**Scn2a, Sodium channel protein type 2 subunit alpha, Rattus norvegicus**

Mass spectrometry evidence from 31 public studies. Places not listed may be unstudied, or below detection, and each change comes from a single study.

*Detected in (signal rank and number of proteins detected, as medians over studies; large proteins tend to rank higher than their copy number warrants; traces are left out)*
- frontal cortex — no. 440 of 5800 (2 studies, 400 to 480)
- cerebellum molecular layer — no. 450 of 5100 (1 study)
- medial prefrontal cortex — no. 580 of 4500 (1 study)
- medial amygdala — no. 600 of 4500 (1 study)
- hippocampus — no. 790 of 4400 (9 studies, middle half 630 to 860)
- neocortex — no. 720 of 3300 (1 study)
- neurointermediate lobe of pituitary — no. 1100 of 7400 (2 studies, 1100 to 1200)
- lateral septum — no. 930 of 3800 (1 study)
- brain — no. 880 of 3200 (7 studies, 440 to 1700)
- cerebellar white matter — no. 1200 of 4900 (1 study)
- nucleus accumbens — no. 1400 of 5900 (2 studies, 660 to 2200)
- spinal cord — no. 2500 of 6200 (3 studies, 2000 to 2800)
- cortical neurons — no. 2400 of 4700 (1 study)

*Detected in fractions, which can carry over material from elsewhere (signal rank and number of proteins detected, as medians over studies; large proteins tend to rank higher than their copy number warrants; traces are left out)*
- frontal cortex, synaptosomes — no. 280 of 6700 (1 study)
- hippocampus, synaptoneurosomes — no. 280 of 3800 (1 study)
- striatum, membranes — no. 550 of 2400 (1 study)

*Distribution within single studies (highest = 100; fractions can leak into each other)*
- brain 100, skeletal muscle 27, liver 2

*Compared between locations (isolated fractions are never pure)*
- synaptic vesicle fraction vs synaptosome fraction — Rattus norvegicus brain — 9.7-fold lower (n=3)
- liver vs brain — Rattus norvegicus — 27-fold lower (n=8, technical repeats)